Mus musculus Slco1a4 (Solute carrier organic anion transporter family member 1A4)

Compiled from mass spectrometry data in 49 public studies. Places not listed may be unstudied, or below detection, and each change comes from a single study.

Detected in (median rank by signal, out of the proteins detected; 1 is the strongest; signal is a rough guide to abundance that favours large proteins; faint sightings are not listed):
- brain endothelial cells — rank 500 of 4300 (5 studies, 460 to 1000)
- liver — rank 2400 of 5400 (36 studies, middle half 1900 to 3000)
- hepatocytes — rank 3200 of 7100 (2 studies, 1800 to 4600)
- forebrain — rank 5100 of 7600 (1 study)

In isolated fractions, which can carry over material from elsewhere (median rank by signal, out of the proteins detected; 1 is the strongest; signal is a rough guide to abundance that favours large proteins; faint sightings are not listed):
- brain microvessels, microvascular fragments — rank 1700 of 9100 (1 study)

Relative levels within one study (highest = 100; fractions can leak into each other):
- kidney 100, liver 18, brain 3

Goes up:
- liver of C57BL/6J mice; 4 weeks vs 1 week of age: 7.4-fold (n=10)

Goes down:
- liver of mice; HPRT1 DsiRNA lipid nanoparticles vs no lipid nanoparticles, wild type: 3.4-fold (n=3)
- liver of mice; HPRT1 DsiRNA lipid nanoparticles vs no lipid nanoparticles, LDLR knockout: 2.4-fold (n=3)
- livers of adult female mice after 24 h fasting; hepatocyte Tsc1 knockout with RagA GTP vs wild type: 2.9-fold (n=4)
- liver of mice; advanced NASH (fibrotic) vs normal: 4.2-fold (n=8)
- liver of adult male CD2F1 mice; C26 tumour-bearing cachexia vs PBS control, both vehicle-treated: 1.6-fold (n=4)

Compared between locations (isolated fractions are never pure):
- Mus musculus; brain capillary fraction vs whole brain lysate: 6.5-fold higher (n=4)
- Mus musculus; isolated brain endothelial cells vs full brain tissue: 160-fold higher (n=4)
- Mus musculus nuclear extract; kidney vs liver, ZT4: quantified only in Liver ZT4 (n=3)
- Mus musculus nuclear extract; kidney vs liver, ZT7: quantified only in Liver ZT7 (n=3)
- Mus musculus nuclear extract; kidney vs liver, ZT10: quantified only in Liver ZT10 (n=3)
- Mus musculus nuclear extract; lung vs liver, ZT10: quantified only in Liver ZT10 (n=3)